# INSIG1 – Insulin-induced gene 1 protein, Homo sapiens [O15503]

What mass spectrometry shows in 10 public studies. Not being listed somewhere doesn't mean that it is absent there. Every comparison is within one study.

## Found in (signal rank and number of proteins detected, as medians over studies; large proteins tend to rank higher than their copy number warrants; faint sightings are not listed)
  blastocyst: rank 2100 of 5800 (1 study)
  cultured adipocytes: rank 3500 of 6000 (1 study)

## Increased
  human HEK-293 cells; ferric ammonium citrate vs vehicle: 1.9-fold (n=3)
  proliferative early-passage human IMR90 lung fibroblasts; serum starvation (0.01% FBS, 1 day) vs complete medium: quantified only in Starvation (n=3)
  human IMR90 lung fibroblasts; 8 uM Bortezomib (4 h) vs untreated, proliferative cells: 2.6-fold (n=4)
  human IMR90 lung fibroblasts; 8 uM Bortezomib (4 h) vs untreated, senescent cells: 2.7-fold (n=4)
  human SW1222 colorectal cancer cells; hypoxia vs normoxia, both at pH 6.4: 3.8-fold (n=3)
  human SW1222 colorectal cancer cells; acidic pH 6.4 vs pH 7.4, both in hypoxia: 5.2-fold (n=3)

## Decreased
  human HEK293 wild-type cells; hypoxia (1% O2, 1 week) vs normoxia (21% O2): quantified only in Normoxia (n=3)
  human iPSC-derived cells carrying doxycycline-inducible NGN2, cultured feeder-free; day 7 of neuronal induction vs undifferentiated iPSCs: 1.7-fold (n=3)
  human iPSC-derived cells carrying doxycycline-inducible NGN2, cultured feeder-free; day 14 of neuronal induction vs undifferentiated iPSCs: 1.8-fold (n=3)
  human JMSU1 bladder cancer cells; erdafitinib-resistant vs parental: 5.2-fold (n=3)
  human K562 chronic myeloid leukemia cells and their imatinib-resistant derivative ImR; imatinib-resistant ImR vs parental K562, both drug-free: 1.5-fold (n=4)
  in vitro differentiated human SGBS adipocytes; 10 µM TBBPA vs DMSO (8 days): 3.6-fold (n=4)